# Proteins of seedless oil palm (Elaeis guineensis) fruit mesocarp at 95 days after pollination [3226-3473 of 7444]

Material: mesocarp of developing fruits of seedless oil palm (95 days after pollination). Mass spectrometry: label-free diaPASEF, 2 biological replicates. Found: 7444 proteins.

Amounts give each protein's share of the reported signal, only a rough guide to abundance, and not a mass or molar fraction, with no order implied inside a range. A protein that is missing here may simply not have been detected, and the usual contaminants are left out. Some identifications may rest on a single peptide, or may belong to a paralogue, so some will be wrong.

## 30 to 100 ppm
gene or accession,protein
ncbi_105031985,XP_019701697.2 putative clathrin assembly protein At5g35200
ncbi_105032237,XP_010904920.1 probable mitochondrial saccharopine dehydrogenase-like oxidoreductase At5g39410
ncbi_105032271,XP_010904972.1 probable ADP-ribosylation factor GTPase-activating protein AGD14
ncbi_105032278,XP_010904984.1 probable protein phosphatase 2C 27 isoform X1
ncbi_105032309,"XP_010905021.1 translation initiation factor IF3-2, chloroplastic isoform X1"
ncbi_105032531,XP_029116829.1 brefeldin A-inhibited guanine nucleotide-exchange protein 5 isoform X1
ncbi_105032726,XP_010905557.1 vesicle-associated protein 4-1
ncbi_105033010,XP_010905932.1 membrane-anchored ubiquitin-fold protein 3 isoform X1
ncbi_105033040,XP_010905986.1 protein CIA1
ncbi_105033063,"XP_010906046.1 ATP-dependent zinc metalloprotease FTSH 5, mitochondrial isoform X1"
ncbi_105033183,XP_010906172.1 chloroplast envelope quinone oxidoreductase homolog
ncbi_105033221,"XP_010906229.1 probable tocopherol O-methyltransferase, chloroplastic isoform X1"
ncbi_105033234,XP_010906243.1 mannose-1-phosphate guanyltransferase alpha isoform X1
ncbi_105033345,XP_010906407.1 probable carboxylesterase 17
ncbi_105033598,"XP_010906765.1 adenylosuccinate synthetase, chloroplastic"
ncbi_105033958,XP_010907245.1 ubiquitin-conjugating enzyme E2 variant 1C
ncbi_105034134,XP_010907485.1 uncharacterized protein LOC105034134
ncbi_105034148,XP_010907497.1 caffeoylshikimate esterase
ncbi_105034351,"XP_010907781.1 proline--tRNA ligase, chloroplastic/mitochondrial isoform X1"
ncbi_105034563,XP_010908080.1 MADS-box transcription factor 21
ncbi_105034646,XP_029118210.1 PHD finger protein ALFIN-LIKE 5 isoform X1
ncbi_105034659,XP_010908201.1 exocyst complex component EXO70A1
ncbi_105034777,XP_010908355.1 protein HEAT-STRESS-ASSOCIATED 32
ncbi_105034815,XP_010908414.1 monocopper oxidase-like protein SKU5
ncbi_105034990,XP_019702726.1 probable transcription factor RL9 isoform X1
ncbi_105035125,"XP_010908851.1 phosphatidylinositol 3,4,5-trisphosphate 3-phosphatase and protein-tyrosine-phosphatase PTEN2A"
ncbi_105035556,XP_010909449.1 heterogeneous nuclear ribonucleoprotein 1
ncbi_105035570,XP_010909473.1 uncharacterized protein LOC105035570
ncbi_105035619,XP_010909532.1 plant UBX domain-containing protein 2
ncbi_105035729,XP_010909699.1 thymidylate kinase isoform X1
ncbi_105035737,XP_029117870.1 dephospho-CoA kinase isoform X1
ncbi_105035939,"XP_029117925.1 translocase of chloroplast 159, chloroplastic isoform X1"
ncbi_105036084,XP_010910126.1 cysteine-rich receptor-like protein kinase 6
ncbi_105036701,XP_010910747.1 pathogenesis-related protein 1
ncbi_105036757,XP_010910793.2 uncharacterized protein LOC105036757
ncbi_105036836,XP_010910869.1 carboxymethylenebutenolidase homolog
ncbi_105037066,XP_010911072.2 LOW QUALITY PROTEIN: uncharacterized protein LOC105037066
ncbi_105037153,"XP_010911150.2 beta-fructofuranosidase 1-like, partial"
ncbi_105037304,XP_010911289.1 probable flavin-containing monooxygenase 1
ncbi_105037663,XP_010911608.1 short-chain dehydrogenase reductase 3b
ncbi_105038003,XP_010911966.1 transcription factor VIP1
ncbi_105038113,XP_010912111.1 sericin 1
ncbi_105038196,XP_010912219.1 peptidyl-prolyl cis-trans isomerase CYP21-4
ncbi_105038287,XP_029118373.1 uncharacterized protein LOC105038287 isoform X1
ncbi_105038354,"XP_010912443.1 thioredoxin Y, chloroplastic"
ncbi_105038620,XP_010912785.1 uncharacterized protein LOC105038620
ncbi_105038623,XP_019704301.1 eukaryotic translation initiation factor 2A
ncbi_105038739,"XP_010912913.1 protein RETICULATA-RELATED 1, chloroplastic"
ncbi_105038754,XP_010912937.1 protein-L-isoaspartate O-methyltransferase isoform X1
ncbi_105039048,XP_010913326.1 signal peptidase complex subunit 3B isoform X1
ncbi_105039079,XP_010913371.1 homeobox protein knotted-1-like 11 isoform X1
ncbi_105039165,"XP_010913506.1 protein PLASTID REDOX INSENSITIVE 2, chloroplastic"
ncbi_105039172,XP_010913517.1 uncharacterized protein LOC105039172
ncbi_105039206,XP_010913584.1 LOW QUALITY PROTEIN: RNA-binding protein 25
ncbi_105039314,XP_010913727.1 GATA transcription factor 17
ncbi_105039463,XP_010913921.1 TBCC domain-containing protein 1
ncbi_105039512,"XP_010913984.1 bifunctional aspartokinase/homoserine dehydrogenase 1, chloroplastic"
ncbi_105039646,XP_010914164.1 cytoplasmic 60S subunit biogenesis factor REI1 homolog 1
ncbi_105039783,XP_010914351.1 probable LRR receptor-like serine/threonine-protein kinase RKF3
ncbi_105039949,XP_010914583.1 huntingtin-interacting protein K
ncbi_105039969,XP_010914614.1 cell division cycle 5-like protein
ncbi_105040231,XP_010914961.1 plastidic ATP/ADP-transporter
ncbi_105040289,XP_010915056.1 V-type proton ATPase subunit F
ncbi_105040444,XP_010915268.1 heterogeneous nuclear ribonucleoprotein 1
ncbi_105040477,XP_010915325.1 uncharacterized protein LOC105040477
ncbi_105040510,XP_010915366.1 leucine-rich repeat extensin-like protein 4
ncbi_105040669,XP_010915618.1 protein trichome birefringence-like 39 isoform X1
ncbi_105040809,XP_010915807.1 mitochondrial import receptor subunit TOM7-1
ncbi_105040851,"XP_010915874.1 probable tocopherol cyclase, chloroplastic isoform X1"
ncbi_105040914,XP_010915965.1 exportin-2
ncbi_105040979,"XP_010916052.1 homogentisate 1,2-dioxygenase isoform X1"
ncbi_105041086,"XP_019704428.1 glucan endo-1,3-beta-glucosidase 3"
ncbi_105041132,XP_010916259.1 uncharacterized protein LOC105041132
ncbi_105041189,XP_010916349.1 pyridoxal kinase isoform X1
ncbi_105041323,XP_010916551.1 partner of Y14 and mago
ncbi_105041676,"XP_010916966.1 4-alpha-glucanotransferase DPE1, chloroplastic/amyloplastic isoform X1"
ncbi_105041680,XP_010916974.1 putative MYST-like histone acetyltransferase 1 isoform X1
ncbi_105041686,XP_010916980.1 uncharacterized oxidoreductase At4g09670
ncbi_105041954,"XP_010917331.1 protein FATTY ACID EXPORT 2, chloroplastic"
ncbi_105041978,XP_010917364.1 pectinesterase
ncbi_105042074,"XP_019705135.1 proline--tRNA ligase, cytoplasmic isoform X1"
ncbi_105042195,XP_019705092.1 heat stress transcription factor A-2c
ncbi_105042247,XP_010917683.1 probable ubiquitin-conjugating enzyme E2 16
ncbi_105042395,XP_010917882.1 EEF1A lysine methyltransferase 1 isoform X1
ncbi_105042434,XP_010917947.1 uncharacterized protein LOC105042434
ncbi_105042456,XP_010917987.1 uncharacterized protein LOC105042456 isoform X1
ncbi_105042770,XP_010918390.1 heat shock cognate 70 kDa protein 2
ncbi_105042944,XP_010918619.1 thioredoxin-like 3-3
ncbi_105043214,"XP_010918980.1 ATP phosphoribosyltransferase, chloroplastic isoform X1"
ncbi_105043276,XP_010919062.1 putative cinnamyl alcohol dehydrogenase 4 isoform X1
ncbi_105043311,XP_019705755.2 probable polygalacturonase
ncbi_105043318,"XP_010919124.2 2-C-methyl-D-erythritol 2,4-cyclodiphosphate synthase, chloroplastic"
ncbi_105043409,XP_010919243.1 COP9 signalosome complex subunit 1
ncbi_105043461,XP_010919317.1 26S proteasome regulatory subunit RPN13 isoform X1
ncbi_105043637,XP_010919564.1 peroxisome biogenesis protein 19-2
ncbi_105043682,XP_010919639.1 autophagy-related protein 3
ncbi_105043690,XP_019705836.1 expansin-B5
ncbi_105043795,XP_029120009.1 calcineurin B-like protein 1 isoform X1
ncbi_105043854,XP_010919879.1 3-hydroxyisobutyryl-CoA hydrolase 1 isoform X1
ncbi_105043933,XP_010919963.1 uncharacterized protein LOC105043933
ncbi_105044052,XP_019705614.1 alpha-mannosidase isoform X1
ncbi_105044145,"XP_010920252.1 hexokinase-2, chloroplastic"
ncbi_105044167,XP_010920277.1 ammonium transporter 1 member 2
ncbi_105044183,XP_010920296.1 pre-mRNA-processing factor 19
ncbi_105044231,XP_010920357.1 succinate--CoA ligase
ncbi_105044409,XP_010920591.1 metallothionein-like protein type 2
ncbi_105044633,XP_010920902.1 alpha-taxilin isoform X1
ncbi_105044675,"XP_010920958.1 50S ribosomal protein L10, chloroplastic"
ncbi_105044748,XP_010921046.1 sorting nexin 2B
ncbi_105044894,XP_010921272.1 zinc finger CCCH domain-containing protein 53 isoform X1
ncbi_105044929,XP_010921336.1 RGS1-HXK1-interacting protein 1
ncbi_105045120,"XP_010921581.1 50S ribosomal protein L35, chloroplastic isoform X1"
ncbi_105045329,XP_010921868.1 anion exchange protein 3 isoform X1
ncbi_105045355,XP_010921906.1 UDP-N-acetylglucosamine--dolichyl-phosphate N-acetylglucosaminephosphotransferase
ncbi_105045563,XP_010922198.1 NADPH:quinone oxidoreductase isoform X1
ncbi_105045582,XP_010922230.1 uncharacterized protein LOC105045582 isoform X1
ncbi_105045584,XP_010922234.1 eukaryotic translation initiation factor 3 subunit E
ncbi_105045774,XP_010922471.1 phototropin-1A isoform X1
ncbi_105045817,XP_019705855.1 elongation factor 1-alpha isoform X1
ncbi_105045865,XP_010922594.1 SAM50-like protein SPAC17C9.06
ncbi_105045928,XP_010922672.1 protein LURP-one-related 15
ncbi_105046031,XP_010922816.1 calcium-binding protein CML42
ncbi_105046085,"XP_010922882.1 zeaxanthin epoxidase, chloroplastic"
ncbi_105046280,"XP_010923134.1 sedoheptulose-1,7-bisphosphatase, chloroplastic isoform X1"
ncbi_105046639,"XP_010923597.1 peptidyl-tRNA hydrolase, mitochondrial"
ncbi_105046709,XP_010923679.1 kxDL motif-containing protein 1 isoform X1
ncbi_105046716,XP_010923692.1 histone-binding protein MSI1 isoform X1
ncbi_105046818,XP_010923846.1 NEDD8-activating enzyme E1 regulatory subunit AXR1 isoform X1
ncbi_105047359,XP_010924572.1 eukaryotic translation initiation factor 2 subunit alpha homolog
ncbi_105047384,XP_010924600.1 multiprotein-bridging factor 1b
ncbi_105047431,XP_010924649.1 chaperone protein ClpB1
ncbi_105047496,"XP_010924736.1 enoyl-CoA delta isomerase 2, peroxisomal"
ncbi_105047502,XP_010924743.1 ras-related protein Rab7 isoform X1
ncbi_105047540,XP_010924798.1 cytochrome B5-like protein
ncbi_105047578,XP_029121116.1 long chain acyl-CoA synthetase 4 isoform X1
ncbi_105047579,XP_010924860.1 splicing factor SF3a60 homolog
ncbi_105047598,XP_010924892.1 riboflavin synthase
ncbi_105047666,XP_010925002.1 phospholipase A1-II 5
ncbi_105047738,XP_010925101.1 GDSL esterase/lipase CPRD49 isoform X1
ncbi_105047939,XP_010925392.1 protein CLP1 homolog
ncbi_105048071,XP_029121304.1 protein phosphatase 1 regulatory inhibitor subunit PPP1R7 homolog
ncbi_105048099,XP_010925599.1 ras-related protein RIC2
ncbi_105048277,XP_010925842.1 mitochondrial import inner membrane translocase subunit TIM17-2
ncbi_105048321,"XP_010925911.1 probable lactoylglutathione lyase, chloroplastic isoform X1"
ncbi_105048401,XP_010925997.1 probable calcium-binding protein CML18
ncbi_105048452,XP_010926059.1 actin-interacting protein 1-2
ncbi_105048499,XP_010926117.1 21 kDa protein
ncbi_105048501,"XP_010926119.1 glucan endo-1,3-beta-glucosidase 3"
ncbi_105048643,XP_010926331.1 cytochrome c oxidase subunit 6b-1
ncbi_105048922,XP_010926713.1 dynamin-related protein 3A
ncbi_105048929,XP_029121523.1 uncharacterized protein At3g27210 isoform X1
ncbi_105049071,XP_010926911.1 SART-1 family protein DOT2
ncbi_105049096,XP_010926954.1 serine/threonine-protein phosphatase 6 regulatory subunit 3
ncbi_105049109,XP_010926970.1 uncharacterized protein LOC105049109
ncbi_105049124,"XP_010926986.1 ferredoxin-dependent glutamate synthase, chloroplastic"
ncbi_105049205,XP_010927076.1 ubiquitin carboxyl-terminal hydrolase 2
ncbi_105049303,XP_010927213.1 eukaryotic initiation factor 4A-2
ncbi_105049430,XP_010927367.1 vesicle-associated membrane protein 711
ncbi_105049893,XP_010927978.1 protein NSP-INTERACTING KINASE 1 isoform X1
ncbi_105050024,XP_010928167.1 COP9 signalosome complex subunit 6a
ncbi_105050058,XP_010928215.1 alpha-N-acetylglucosaminidase isoform X1
ncbi_105050116,XP_010928302.1 ER membrane protein complex subunit 7 homolog isoform X1
ncbi_105050250,"XP_010928502.1 ADP,ATP carrier protein 1, mitochondrial-like"
ncbi_105050253,
ncbi_105050319,XP_010928587.1 uncharacterized protein LOC105050319
ncbi_105050320,XP_010928588.1 AP-1 complex subunit gamma-2 isoform X1
ncbi_105050357,XP_010928632.1 ADP-ribosylation factor 1
ncbi_105050528,XP_010928894.1 aspartyl protease family protein At5g10770
ncbi_105050544,"XP_010928912.1 elongation factor Ts, mitochondrial isoform X1"
ncbi_105050622,XP_010929010.2 small nuclear ribonucleoprotein SmD1a isoform X1
ncbi_105050684,XP_010929098.1 nucleobase-ascorbate transporter 6
ncbi_105050720,XP_029122100.1 uncharacterized protein LOC105050720
ncbi_105050744,XP_010929177.1 calcineurin subunit B isoform X1
ncbi_105050812,XP_010929283.1 putative glucose-6-phosphate 1-epimerase
ncbi_105051112,XP_010929713.1 uncharacterized protein At4g14100
ncbi_105051152,XP_010929766.2 protein transport protein Sec24-like At4g32640
ncbi_105051171,XP_019708220.2 norbelladine 4'-O-methyltransferase
ncbi_105051294,XP_010929952.1 vignain isoform X1
ncbi_105051453,XP_010930215.1 purple acid phosphatase 18
ncbi_105051517,"XP_010930304.1 outer envelope pore protein 37, chloroplastic isoform X1"
ncbi_105051571,"XP_010930382.1 protein TRIGALACTOSYLDIACYLGLYCEROL 5, chloroplastic"
ncbi_105051665,XP_010930498.1 protein phosphatase methylesterase 1 isoform X1
ncbi_105051669,XP_029122509.1 LOW QUALITY PROTEIN: far upstream element-binding protein 2-like
ncbi_105051726,"XP_010930605.2 probable thiamine biosynthetic bifunctional enzyme, chloroplastic"
ncbi_105051802,XP_010930713.1 isocitrate dehydrogenase
ncbi_105052250,XP_010931307.1 laccase-3
ncbi_105052395,"XP_010931492.1 protein RETICULATA-RELATED 3, chloroplastic"
ncbi_105052651,XP_010931839.1 peroxisome biogenesis protein 22 isoform X1
ncbi_105052709,XP_010931931.1 ABC transporter F family member 4
ncbi_105053372,XP_010932792.1 EKC/KEOPS complex subunit bud32
ncbi_105053528,XP_010933041.1 jacalin-related lectin 19
ncbi_105053670,XP_010933227.1 LOW QUALITY PROTEIN: coiled-coil domain-containing protein 115
ncbi_105053906,XP_010933547.1 mitochondrial pyruvate carrier 4
ncbi_105054062,XP_010933758.1 SH3 domain-containing protein 2
ncbi_105054071,XP_010933774.1 vacuolar protein sorting-associated protein 35B isoform X1
ncbi_105054210,XP_010933979.1 protein SAR DEFICIENT 4
ncbi_105054430,XP_010934231.1 putative G3BP-like protein isoform X1
ncbi_105054642,XP_019709626.1 eukaryotic translation initiation factor 4G isoform X1
ncbi_105055030,XP_010935025.1 probable ADP-ribosylation factor GTPase-activating protein AGD8 isoform X1
ncbi_105055081,XP_010935095.1 cytochrome P450 94A1
ncbi_105055123,XP_010935149.2 uncharacterized protein LOC105055123
ncbi_105055488,XP_010935625.1 splicing factor 3B subunit 2
ncbi_105055573,XP_010935724.1 pumilio homolog 1
ncbi_105055664,XP_010935879.1 dolichyl-diphosphooligosaccharide--protein glycosyltransferase subunit 1B
ncbi_105055761,XP_010936035.1 probable inactive histone-lysine N-methyltransferase SUVR2
ncbi_105056255,XP_010936692.1 uncharacterized protein LOC105056255
ncbi_105056295,XP_029123743.1 uncharacterized protein LOC105056295 isoform X1
ncbi_105056320,XP_010936784.1 cysteine-rich and transmembrane domain-containing protein B
ncbi_105056419,XP_010936906.1 transcription initiation factor TFIID subunit 9
ncbi_105056487,XP_010937007.1 protein GID8 homolog isoform X1
ncbi_105056672,XP_010937268.1 uncharacterized protein LOC105056672
ncbi_105056766,XP_010937371.1 probable nucleoredoxin 1-1 isoform X1
ncbi_105056795,XP_010937409.1 protein EXORDIUM
ncbi_105056818,"XP_010937446.1 50S ribosomal protein L29, chloroplastic"
ncbi_105056865,XP_010937547.1 eukaryotic translation initiation factor 5B
ncbi_105056924,XP_010937598.1 oxysterol-binding protein-related protein 3C isoform X1
ncbi_105056939,"XP_010937627.1 30S ribosomal protein S9, mitochondrial"
ncbi_105056983,XP_010937696.1 ras-related protein RABE1c isoform X1
ncbi_105057008,XP_010937730.1 nudix hydrolase 9 isoform X1
ncbi_105057072,XP_010937857.1 UBP1-associated proteins 1C
ncbi_105057322,XP_010938212.1 uncharacterized protein LOC105057322
ncbi_105057654,XP_010938627.1 probable calcium-binding protein CML10
ncbi_105058138,XP_010939255.1 uncharacterized protein LOC105058138 isoform X1
ncbi_105058482,XP_010939771.1 LOW QUALITY PROTEIN: cytidine deaminase 1-like
ncbi_105058877,XP_010940238.1 uncharacterized protein LOC105058877
ncbi_105058922,XP_010940307.1 60S ribosomal protein L23A isoform X1
ncbi_105059024,"XP_019711050.1 acetyl-coenzyme A carboxylase carboxyl transferase subunit alpha, chloroplastic"
ncbi_105059110,XP_010940627.1 pumilio homolog 1
ncbi_105059133,XP_010940652.1 probable voltage-gated potassium channel subunit beta
ncbi_105059190,XP_010940727.1 rho GDP-dissociation inhibitor 1
ncbi_105059367,XP_010940943.1 ubiquitin fusion degradation protein 1 homolog
ncbi_105059507,XP_010941129.1 vesicle-associated protein 1-3
ncbi_105059555,"XP_010941185.1 stomatin-like protein 2, mitochondrial"
ncbi_105059559,XP_010941189.1 ras-related protein RABH1b isoform X1
ncbi_105059623,"XP_010941300.2 protein WHAT'S THIS FACTOR 9, mitochondrial"
ncbi_105059638,XP_010941315.1 synaptotagmin-2-like
ncbi_105059657,XP_010941339.1 peroxidase 64
ncbi_105059821,XP_010941574.1 gamma-soluble NSF attachment protein
ncbi_105059841,XP_029116285.1 serine/threonine-protein phosphatase BSL3 isoform X1
ncbi_105060016,XP_010941870.1 CCG-binding protein 1
ncbi_105060449,XP_010942467.1 SUMO-activating enzyme subunit 2 isoform X1
ncbi_105060488,"XP_010942522.1 glucose-1-phosphate adenylyltransferase small subunit, chloroplastic/amyloplastic"
ncbi_105060693,XP_010942799.1 eukaryotic translation initiation factor 3 subunit A
ncbi_105060884,"XP_010943040.1 protein TIC 22, chloroplastic isoform X1"
ncbi_105060925,XP_010943113.1 transmembrane emp24 domain-containing protein p24delta3
ncbi_105061022,XP_010943235.1 tropinone reductase-like 3
ncbi_105061131,"XP_010943398.1 endo-1,4-beta-xylanase 1"
ncbi_114914306,XP_029121130.1 RWD domain-containing protein 1-like isoform X1